**Probable sodium/metabolite cotransporter BASS4, chloroplastic (BASS4) in Arabidopsis thaliana**

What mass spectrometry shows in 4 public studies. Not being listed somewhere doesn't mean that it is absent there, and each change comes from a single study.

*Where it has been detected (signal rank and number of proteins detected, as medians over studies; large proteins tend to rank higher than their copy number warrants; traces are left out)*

rosette	rank 2800 of 4600 (2 studies, 2400 to 3200)

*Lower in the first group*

leaves of mature rosette of Arabidopsis thaliana | ciaf1-1 mutant vs wild type Col-0 | 1.6× (n=2)
Arabidopsis thaliana plants | carbon starvation vs control with carbon, in atg5 knockout | 1.5× (n=4)